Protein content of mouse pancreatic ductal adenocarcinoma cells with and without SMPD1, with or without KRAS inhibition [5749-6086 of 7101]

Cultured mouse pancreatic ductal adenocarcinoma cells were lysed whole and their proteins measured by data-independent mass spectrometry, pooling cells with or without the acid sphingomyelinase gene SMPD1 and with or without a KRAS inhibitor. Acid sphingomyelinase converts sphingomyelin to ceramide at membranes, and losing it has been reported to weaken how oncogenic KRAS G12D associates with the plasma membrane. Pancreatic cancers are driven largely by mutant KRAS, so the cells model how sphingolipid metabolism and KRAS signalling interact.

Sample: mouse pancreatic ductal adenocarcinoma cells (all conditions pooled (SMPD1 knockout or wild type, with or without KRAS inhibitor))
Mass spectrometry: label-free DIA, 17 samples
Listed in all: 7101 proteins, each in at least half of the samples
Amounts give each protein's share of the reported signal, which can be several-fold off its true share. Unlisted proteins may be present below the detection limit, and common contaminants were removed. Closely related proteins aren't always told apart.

Tefm, Transcription elongation factor, mitochondrial  3.9 ppm
Sgsh, Heparan N-sulfatase  3.9 ppm
Med11, Mediator of RNA polymerase II transcription subunit 11  3.9 ppm
Pkig, cAMP-dependent protein kinase inhibitor gamma  3.9 ppm
Tigit, T-cell immunoreceptor with Ig and ITIM domains  3.9 ppm
Evl, Ena/VASP-like protein  3.9 ppm
Timm17a, Mitochondrial import inner membrane translocase subunit Tim17-A  3.9 ppm
Oxnad1, Oxidoreductase NAD-binding domain-containing protein 1  3.9 ppm
Ankrd49, Ankyrin repeat domain-containing protein 49  3.9 ppm
Brms1l, Breast cancer metastasis-suppressor 1-like protein  3.9 ppm
Smo, Protein smoothened  3.9 ppm
Ddhd1, Isoform of Q80YA3, DDHD domain containing 1  3.9 ppm
Zeb1, Zinc finger E-box-binding homeobox 1  3.9 ppm
Ankrd52, Serine/threonine-protein phosphatase 6 regulatory ankyrin repeat subunit C  3.9 ppm
Ulk1, Serine/threonine-protein kinase ULK1  3.9 ppm
Kansl2, KAT8 regulatory NSL complex subunit 2  3.9 ppm
Scara3, Scavenger receptor class A member 3  3.9 ppm
Pfkfb2, Isoform of P70265, 6-phosphofructo-2-kinase/fructose-2,6-biphosphatase 2  3.9 ppm
Mmaa, Methylmalonic aciduria type A homolog, mitochondrial  3.9 ppm
Zfp106, Isoform of O88466, Zinc finger protein 106  3.9 ppm
Gmeb1, Glucocorticoid modulatory element-binding protein 1  3.9 ppm
Zfp36l1, mRNA decay activator protein ZFP36L1  3.9 ppm
Ripor1, Rho family-interacting cell polarization regulator 1  3.9 ppm
Rngtt, mRNA-capping enzyme  3.9 ppm
Crybg3, Isoform of Q80W49, Beta-gamma crystallin domain containing 3  3.9 ppm
Lsm10, U7 snRNA-associated Sm-like protein LSm10  3.9 ppm
Cdk8, Cyclin-dependent kinase 8  3.9 ppm
Mocos, Molybdenum cofactor sulfurase  3.9 ppm
Hdac10, Polyamine deacetylase HDAC10  3.9 ppm
Asf1b, Histone chaperone ASF1B  3.9 ppm
Gxylt1, Glucoside xylosyltransferase 1  3.9 ppm
Clk3, Dual specificity protein kinase CLK3  3.9 ppm
Tmppe, Transmembrane protein with metallophosphoesterase domain  3.9 ppm
Adcy6, Adenylate cyclase type 6  3.8 ppm
Slc39a14, Metal cation symporter ZIP14  3.8 ppm
Mocs2, Molybdopterin synthase sulfur carrier subunit  3.8 ppm
Cenpb, Major centromere autoantigen B  3.8 ppm
Meis2, Homeobox protein Meis2  3.8 ppm
Telo2, Telomere length regulation protein TEL2 homolog  3.8 ppm
Esrp2, Epithelial splicing regulatory protein 2  3.8 ppm
Tfe3, Transcription factor E3  3.8 ppm
Yeats2, YEATS domain-containing protein 2  3.8 ppm
Hira, Protein HIRA  3.8 ppm
Ift140, Intraflagellar transport protein 140 homolog  3.8 ppm
Spry1, Protein sprouty homolog 1  3.8 ppm
Cbx8, Chromobox protein homolog 8  3.8 ppm
Stra6, Isoform of O70491, Stimulated by retinoic acid gene 6  3.8 ppm
Elovl1, Very long chain fatty acid elongase 1  3.8 ppm
S100g, Protein S100-G  3.8 ppm
Ralgapa1, Ral GTPase-activating protein subunit alpha-1  3.8 ppm
Gstcd, Glutathione S-transferase C-terminal domain-containing protein  3.8 ppm
Habp4, Isoform of Q9JKS5, Hyaluronic acid binding protein 4  3.8 ppm
Pmm1, Phosphomannomutase 1  3.8 ppm
Nrp2, Neuropilin-2  3.8 ppm
Tbc1d13, TBC1 domain family member 13  3.8 ppm
Gpam, Glycerol-3-phosphate acyltransferase 1, mitochondrial  3.8 ppm
Tm7sf2, Delta(14)-sterol reductase TM7SF2  3.8 ppm
Snx33, Sorting nexin-33  3.8 ppm
Nfrkb, Nuclear factor related to kappa-B-binding protein  3.8 ppm
Mllt10, Protein AF-10  3.8 ppm
Cacul1, CDK2-associated and cullin domain-containing protein 1  3.8 ppm
Kmt2b, Histone-lysine N-methyltransferase 2B  3.8 ppm
Mapkap1, Target of rapamycin complex 2 subunit MAPKAP1  3.8 ppm
Erich1, Glutamate rich 1  3.8 ppm
Traf2, TNF receptor-associated factor 2  3.7 ppm
Tdg, G/T mismatch-specific thymine DNA glycosylase  3.7 ppm
Hus1, Checkpoint protein HUS1  3.7 ppm
Tcea3, Transcription elongation factor A protein 3  3.7 ppm
Ddx31, ATP-dependent DNA helicase DDX31  3.7 ppm
E2f4, Transcription factor E2F4  3.7 ppm
Sipa1, Signal-induced proliferation-associated protein 1  3.7 ppm
Kif15, Kinesin-like protein KIF15  3.7 ppm
Samd4a, Protein Smaug homolog 1  3.7 ppm
Dym, Dymeclin  3.7 ppm
Gne, Bifunctional UDP-N-acetylglucosamine 2-epimerase/N-acetylmannosamine kinase  3.7 ppm
Fanci, Fanconi anemia group I protein homolog  3.7 ppm
Fyttd1, UAP56-interacting factor  3.7 ppm
Dgcr8, Microprocessor complex subunit DGCR8  3.7 ppm
Tsen54, tRNA-splicing endonuclease subunit Sen54  3.7 ppm
Micall2, MICAL-like protein 2  3.7 ppm
Stat1, Isoform of P42225, Signal transducer and activator of transcription  3.7 ppm
Pdp2, [Pyruvate dehydrogenase [acetyl-transferring]]-phosphatase 2, mitochondrial  3.7 ppm
Hsf1, Heat shock factor protein 1  3.7 ppm
Qsox1, Sulfhydryl oxidase 1  3.7 ppm
Areg, Amphiregulin  3.7 ppm
Ddx49, Probable ATP-dependent RNA helicase DDX49  3.7 ppm
Ccdc59, Thyroid transcription factor 1-associated protein 26  3.7 ppm
Azi2, 5-azacytidine-induced protein 2  3.7 ppm
Tm6sf2, Transmembrane 6 superfamily member 2  3.6 ppm
Vrk2, Serine/threonine-protein kinase VRK2  3.6 ppm
Mif4gd, MIF4G domain-containing protein  3.6 ppm
Rnf31, E3 ubiquitin-protein ligase RNF31  3.6 ppm
Nr2f6, Nuclear receptor subfamily 2 group F member 6  3.6 ppm
Kirrel3, Kin of IRRE-like protein 3  3.6 ppm
Emsy, BRCA2-interacting transcriptional repressor EMSY  3.6 ppm
Alg13, UDP-N-acetylglucosamine transferase subunit ALG13  3.6 ppm
Rtf2, Replication termination factor 2  3.6 ppm
Wwc2, Protein WWC2  3.6 ppm
Lrsam1, E3 ubiquitin-protein ligase LRSAM1  3.6 ppm
Gpn3, GPN-loop GTPase 3  3.6 ppm
Cobl, Protein cordon-bleu  3.6 ppm
Ppp4r3b, Serine/threonine-protein phosphatase 4 regulatory subunit 3B  3.6 ppm
Eya3, Protein phosphatase EYA3  3.6 ppm
Mis12, Protein MIS12 homolog  3.6 ppm
Erlin1, Erlin-1  3.6 ppm
Jag2, Protein jagged-2  3.6 ppm
Ccdc88a, Girdin  3.6 ppm
Atad2b, ATPase family, AAA domain containing 2B  3.6 ppm
Edem2, ER degradation-enhancing alpha-mannosidase-like protein 2  3.6 ppm
Snx8, Sorting nexin-8  3.6 ppm
Cox7a2l, Cytochrome c oxidase subunit 7A2-like, mitochondrial  3.6 ppm
Dab2ip, Isoform of Q3UHC7, Disabled 2 interacting protein  3.6 ppm
Septin6, Septin-6  3.6 ppm
Sirt6, NAD-dependent protein deacylase sirtuin-6  3.6 ppm
Dph1, 2-(3-amino-3-carboxypropyl)histidine synthase subunit 1  3.6 ppm
Arhgap21, Rho GTPase-activating protein 21  3.6 ppm
Tmem68, DGAT1/2-independent enzyme synthesizing storage lipids  3.6 ppm
Znf524, Zinc finger protein 524  3.6 ppm
Abraxas1, BRCA1-A complex subunit Abraxas 1  3.5 ppm
Fbxw9, F-box and WD-40 domain protein 9  3.5 ppm
Spdl1, Protein Spindly  3.5 ppm
Mtif2, Translation initiation factor IF-2, mitochondrial  3.5 ppm
Smim26, Gene model 561, (NCBI)  3.5 ppm
Med18, Mediator of RNA polymerase II transcription subunit 18  3.5 ppm
Plaat3, Phospholipase A and acyltransferase 3  3.5 ppm
Ccm2, Cerebral cavernous malformations protein 2 homolog  3.5 ppm
Borcs5, BLOC-1-related complex subunit 5  3.5 ppm
Exoc6, Isoform of Q8R313, Exocyst complex component  3.5 ppm
Hmg20b, SWI/SNF-related matrix-associated actin-dependent regulator of chromatin subfamily E member 1-related  3.5 ppm
Tnfaip2, Tumor necrosis factor alpha-induced protein 2  3.5 ppm
Pcif1, mRNA (2'-O-methyladenosine-N(6)-)-methyltransferase  3.5 ppm
Pigw, Glucosaminyl-phosphatidylinositol-acyltransferase PIGW  3.5 ppm
Vhl, von Hippel-Lindau disease tumor suppressor  3.5 ppm
Map3k20, Mitogen-activated protein kinase kinase kinase 20  3.5 ppm
Pias4, E3 SUMO-protein ligase PIAS4  3.5 ppm
Senp1, Sentrin-specific protease 1  3.5 ppm
Selenos, Selenoprotein S  3.5 ppm
Trub2, Pseudouridylate synthase TRUB2, mitochondrial  3.5 ppm
Metap1d, Methionine aminopeptidase 1D, mitochondrial  3.5 ppm
Clstn1, Calsyntenin-1  3.5 ppm
Slc30a9, Proton-coupled zinc antiporter SLC30A9, mitochondrial  3.4 ppm
Map2k7, Dual specificity mitogen-activated protein kinase kinase 7  3.4 ppm
Klf16, Krueppel-like factor 16  3.4 ppm
Med26, Mediator of RNA polymerase II transcription subunit 26  3.4 ppm
Wdr24, GATOR2 complex protein WDR24  3.4 ppm
Relch, RAB11-binding protein RELCH  3.4 ppm
Cluap1, Clusterin-associated protein 1  3.4 ppm
Gm20498, Isoform of Q9D6K5, Cytochrome c oxidase assembly protein COX16 homolog, mitochondrial  3.4 ppm
Rpap1, RNA polymerase II-associated protein 1  3.4 ppm
Ncoa7, Nuclear receptor coactivator 7  3.4 ppm
Phlda1, Pleckstrin homology-like domain family A member 1  3.4 ppm
Slc38a10, Solute carrier family 38 member 10  3.4 ppm
Hes1, Transcription factor HES-1  3.4 ppm
Pex26, Peroxisome assembly protein 26  3.4 ppm
Mtmr7, Phosphatidylinositol-3-phosphate phosphatase MTMR7  3.4 ppm
Ppil4, Peptidyl-prolyl cis-trans isomerase-like 4  3.4 ppm
Cpeb4, Cytoplasmic polyadenylation element-binding protein 4  3.4 ppm
Ncapg2, Condensin-2 complex subunit G2  3.4 ppm
Ilrun, Protein ILRUN  3.4 ppm
Myo10, Unconventional myosin-X  3.4 ppm
Chtf18, Chromosome transmission fidelity protein 18 homolog  3.4 ppm
Cep57, Centrosomal protein of 57 kDa  3.4 ppm
Mef2d, Myocyte-specific enhancer factor 2D  3.4 ppm
Wdr41, WD repeat-containing protein 41  3.4 ppm
Dennd3, DENN domain-containing protein 3  3.4 ppm
Rabl3, Rab-like protein 3  3.4 ppm
Lztr1, Leucine-zipper-like transcriptional regulator 1  3.4 ppm
Prdm2, PR domain containing 2, with ZNF domain  3.4 ppm
Coprs, Coordinator of PRMT5 and differentiation stimulator  3.4 ppm
Mipep, Mitochondrial intermediate peptidase  3.4 ppm
Bbc3, Bcl-2-binding component 3  3.4 ppm
Cbx2, Chromobox protein homolog 2  3.4 ppm
Trmu, Mitochondrial tRNA-specific 2-thiouridylase 1  3.4 ppm
Znf655, Zinc finger protein 655  3.4 ppm
2310022A10Rik, Isoform of Q8R3Y5, RIKEN cDNA 2310022A10 gene  3.3 ppm
Tbc1d2, TBC1 domain family member 2A  3.3 ppm
Chid1, Chitinase domain-containing protein 1  3.3 ppm
Bicral, BRD4-interacting chromatin-remodeling complex-associated protein-like  3.3 ppm
Snrnp48, U11/U12 small nuclear ribonucleoprotein 48 kDa protein  3.3 ppm
Tubgcp4, Gamma-tubulin complex component 4  3.3 ppm
St6gal1, Beta-galactoside alpha-2,6-sialyltransferase 1  3.3 ppm
Tmem51, Transmembrane protein 51  3.3 ppm
Plekhh3, Pleckstrin homology domain-containing family H member 3  3.3 ppm
Taf1, Transcription initiation factor TFIID subunit 1  3.3 ppm
Arl2bp, ADP-ribosylation factor-like protein 2-binding protein  3.3 ppm
Cog8, Conserved oligomeric Golgi complex subunit 8  3.3 ppm
Nmnat1, Nicotinamide/nicotinic acid mononucleotide adenylyltransferase 1  3.3 ppm
Coil, Coilin  3.3 ppm
Gnb4, Guanine nucleotide-binding protein subunit beta-4  3.3 ppm
Letmd1, LETM1 domain-containing protein 1  3.3 ppm
Mterf3, Transcription termination factor 3, mitochondrial  3.3 ppm
Raet1d, Retinoic acid early-inducible protein 1-delta  3.3 ppm
Lyrm9, LYR motif-containing protein 9  3.3 ppm
Prkdc, DNA-dependent protein kinase catalytic subunit  3.3 ppm
Evi5, Isoform of P97366, Ecotropic viral integration site 5  3.3 ppm
5031439G07Rik, Isoform of Q3UE31, RIKEN cDNA 5031439G07 gene  3.3 ppm
Ing4, Inhibitor of growth protein 4  3.3 ppm
Pdzk1ip1, PDZK1-interacting protein 1  3.3 ppm
Phyh, Phytanoyl-CoA dioxygenase, peroxisomal  3.3 ppm
Rpap2, Putative RNA polymerase II subunit B1 CTD phosphatase Rpap2  3.3 ppm
Mt2, Metallothionein-2  3.3 ppm
Cdc42bpg, Serine/threonine-protein kinase MRCK gamma  3.2 ppm
Mtf2, Metal-response element-binding transcription factor 2  3.2 ppm
Acot8, Acyl-coenzyme A thioesterase 8  3.2 ppm
Topbp1, DNA topoisomerase 2-binding protein 1  3.2 ppm
Pus7l, Pseudouridylate synthase PUS7L  3.2 ppm
Nr2f2, COUP transcription factor 2  3.2 ppm
Abcd4, Lysosomal cobalamin transporter ABCD4  3.2 ppm
Map3k4, Mitogen-activated protein kinase kinase kinase 4  3.2 ppm
Stk16, Serine/threonine-protein kinase 16  3.2 ppm
Gtf3c6, General transcription factor 3C polypeptide 6  3.2 ppm
Tmem175, Endosomal/lysosomal proton channel TMEM175  3.2 ppm
Nudt12, NAD-capped RNA hydrolase NUDT12  3.2 ppm
Adap1, ArfGAP with dual PH domains 1  3.2 ppm
Bicd1, Protein bicaudal D homolog 1  3.2 ppm
Zfyve26, Zinc finger FYVE domain-containing protein 26  3.2 ppm
Setd6, N-lysine methyltransferase SETD6  3.2 ppm
Wdr73, Integrator complex assembly factor WDR73  3.2 ppm
Rnf220, E3 ubiquitin-protein ligase Rnf220  3.2 ppm
Kptn, KICSTOR complex protein kaptin  3.2 ppm
Tmem209, Transmembrane protein 209  3.2 ppm
Pik3r2, Phosphatidylinositol 3-kinase regulatory subunit beta  3.2 ppm
Dcbld1, Discoidin, CUB and LCCL domain-containing protein 1  3.2 ppm
Utp14b, U3 small nucleolar RNA-associated protein 14 homolog B  3.2 ppm
Tasor, Protein TASOR  3.2 ppm
Abhd5, 1-acylglycerol-3-phosphate O-acyltransferase ABHD5  3.2 ppm
Tmem201, Transmembrane protein 201  3.2 ppm
Cpq, Carboxypeptidase Q  3.2 ppm
Phf12, PHD finger protein 12  3.2 ppm
Arhgef11, Isoform of Q68FM7, Rho guanine nucleotide exchange factor (GEF) 11  3.2 ppm
Pcgf2, Polycomb group RING finger protein 2  3.2 ppm
Abitram, Protein Abitram  3.2 ppm
Ercc4, DNA repair endonuclease XPF  3.2 ppm
Ctdsp2, Carboxy-terminal domain RNA polymerase II polypeptide A small phosphatase 2  3.2 ppm
Znf740, Zinc finger protein 740  3.2 ppm
Pick1, PRKCA-binding protein  3.2 ppm
Cdc37l1, Hsp90 co-chaperone Cdc37-like 1  3.2 ppm
Nab1, NGFI-A-binding protein 1  3.2 ppm
Crtc3, CREB-regulated transcription coactivator 3  3.1 ppm
Pald1, Paladin  3.1 ppm
Mkln1, Muskelin  3.1 ppm
Ahr, Aryl hydrocarbon receptor  3.1 ppm
Crtc1, CREB-regulated transcription coactivator 1  3.1 ppm
Atp23, Isoform of Q9CWQ3, Mitochondrial inner membrane protease ATP23  3.1 ppm
Tango6, Transport and Golgi organization protein 6 homolog  3.1 ppm
Snip1, Smad nuclear-interacting protein 1  3.1 ppm
Rusc1, AP-4 complex accessory subunit RUSC1  3.1 ppm
Zfp512b, Isoform of Q6PHP4, Zinc finger protein 512B  3.1 ppm
Ttc39a, Tetratricopeptide repeat protein 39A  3.1 ppm
Eif2ak4, eIF-2-alpha kinase GCN2  3.1 ppm
Paxip1, PAX-interacting protein 1  3.1 ppm
Tgfb3, Transforming growth factor beta-3 proprotein  3.1 ppm
Tent4b, Terminal nucleotidyltransferase 4B  3.1 ppm
Pdss2, All trans-polyprenyl-diphosphate synthase PDSS2  3.1 ppm
Atrnl1, Attractin-like protein 1  3.1 ppm
Arnt, Aryl hydrocarbon receptor nuclear translocator  3.1 ppm
Mllt3, Protein AF-9  3.1 ppm
Scfd2, Sec1 family domain-containing protein 2  3.1 ppm
Ankrd13a, Ankyrin repeat domain-containing protein 13A  3.1 ppm
Q5XFZ0, UPF0711 protein C18orf21 homolog  3.1 ppm
Foxp4, Forkhead box protein P4  3.1 ppm
R3hcc1, R3H and coiled-coil domain-containing protein 1  3.1 ppm
Ckap2, Cytoskeleton-associated protein 2  3.1 ppm
Fam110a, Protein FAM110A  3.1 ppm
Rc3h1, Roquin-1  3.1 ppm
Serpinb1a, Leukocyte elastase inhibitor A  3.1 ppm
Anapc10, Anaphase-promoting complex subunit 10  3.1 ppm
Tubb3, Tubulin beta-3 chain  3.1 ppm
Impact, Protein IMPACT  3.1 ppm
Dxo, Decapping and exoribonuclease protein  3.1 ppm
Polrmt, DNA-directed RNA polymerase, mitochondrial  3 ppm
Upf3a, UPF3 regulator of nonsense transcripts homolog A (Yeast)  3 ppm
Aldh1l1, Cytosolic 10-formyltetrahydrofolate dehydrogenase  3 ppm
Kank3, KN motif and ankyrin repeat domain-containing protein 3  3 ppm
Xxylt1, Xyloside xylosyltransferase 1  3 ppm
Mettl9, Protein-L-histidine N-pros-methyltransferase  3 ppm
Ino80b, INO80 complex subunit B  3 ppm
Tmem129, E3 ubiquitin-protein ligase TM129  3 ppm
Ift74, Intraflagellar transport protein 74 homolog  3 ppm
Lipe, Hormone-sensitive lipase  3 ppm
Mical2, [F-actin]-monooxygenase MICAL2  3 ppm
Tmem147, BOS complex subunit TMEM147  3 ppm
Kdm5a, Lysine-specific demethylase 5A  3 ppm
Mlh1, DNA mismatch repair protein Mlh1  3 ppm
Lnx2, Ligand of Numb protein X 2  3 ppm
Mocs3, Adenylyltransferase and sulfurtransferase MOCS3  3 ppm
Csgalnact2, Chondroitin sulfate N-acetylgalactosaminyltransferase 2  3 ppm
Aurkb, Aurora kinase B  3 ppm
Pex11b, Peroxisomal membrane protein 11B  3 ppm
Acvr2a, Activin receptor type-2A  3 ppm
Icmt, Protein-S-isoprenylcysteine O-methyltransferase  3 ppm
Rbmx2, RNA-binding motif protein, X-linked 2  3 ppm
Prkaa2, 5'-AMP-activated protein kinase catalytic subunit alpha-2  3 ppm
Ctdnep1, CTD nuclear envelope phosphatase 1  3 ppm
Map3k7, Mitogen-activated protein kinase kinase kinase 7  3 ppm
Hcfc2, Host cell factor 2  3 ppm
Dhx32, Putative pre-mRNA-splicing factor ATP-dependent RNA helicase DHX32  3 ppm
Wdr7, WD repeat-containing protein 7  3 ppm
Vma12, Vacuolar ATPase assembly protein VMA12  3 ppm
Zbtb20, Zinc finger and BTB domain-containing protein 20  3 ppm
Samd9l, Sterile alpha motif domain-containing protein 9-like  3 ppm
Cenatac, Centrosomal AT-AC splicing factor  2.9 ppm
1110065P20Rik, Isoform of B1ARW8, RIKEN cDNA 1110065P20 gene  2.9 ppm
Ripk4, Receptor-interacting serine/threonine-protein kinase 4  2.9 ppm
Znf346, Zinc finger protein 346  2.9 ppm
Nkap, NF-kappa-B-activating protein  2.9 ppm
Abca5, Cholesterol transporter ABCA5  2.9 ppm
Pacs2, Phosphofurin acidic cluster sorting protein 2  2.9 ppm
Terf2, Telomeric repeat-binding factor 2  2.9 ppm
Mfsd6, Isoform of Q8CBH5, Major facilitator superfamily domain containing 6  2.9 ppm
Q9CWB7, Glutaredoxin-like protein C5orf63 homolog  2.9 ppm
Ubac2, Ubiquitin-associated domain-containing protein 2  2.9 ppm
Dvl3, Segment polarity protein dishevelled homolog DVL-3  2.9 ppm
Acox3, Peroxisomal acyl-coenzyme A oxidase 3  2.9 ppm
Mindy3, Ubiquitin carboxyl-terminal hydrolase MINDY-3  2.9 ppm
Atg9a, Autophagy-related protein 9A  2.9 ppm
Orai1, Calcium release-activated calcium channel protein 1  2.9 ppm
Rcc1l, RCC1-like G exchanging factor-like protein  2.9 ppm
Alkbh8, tRNA (carboxymethyluridine(34)-5-O)-methyltransferase ALKBH8  2.9 ppm
Naa16, N-alpha-acetyltransferase 16, NatA auxiliary subunit  2.9 ppm
St3gal6, Type 2 lactosamine alpha-2,3-sialyltransferase  2.9 ppm
Arfrp1, ADP-ribosylation factor-related protein 1  2.9 ppm
Midn, Midnolin  2.9 ppm
Nt5dc1, 5'-nucleotidase domain-containing protein 1  2.9 ppm
Slc9a8, Sodium/hydrogen exchanger 8  2.9 ppm
Dnmbp, Isoform of Q6TXD4, Dynamin-binding protein  2.9 ppm
C1galt1, Glycoprotein-N-acetylgalactosamine 3-beta-galactosyltransferase 1  2.9 ppm
Eml2, Echinoderm microtubule-associated protein-like 2  2.9 ppm
Akt3, RAC-gamma serine/threonine-protein kinase  2.9 ppm
Pank2, Pantothenate kinase 2, mitochondrial  2.9 ppm
Bltp2, Bridge-like lipid transfer protein family member 2  2.9 ppm
Igsf11, Immunoglobulin superfamily member 11  2.9 ppm
Ubn2, Ubinuclein-2  2.9 ppm
Patz1, POZ (BTB) and AT hook-containing zinc finger 1  2.9 ppm
Eef2kmt, Protein-lysine N-methyltransferase EEF2KMT  2.9 ppm
Tbck, TBC domain-containing protein kinase-like protein  2.9 ppm
Cyp4f16, Cytochrome P450 CYP4F16  2.9 ppm
Tulp3, Tubby-related protein 3  2.9 ppm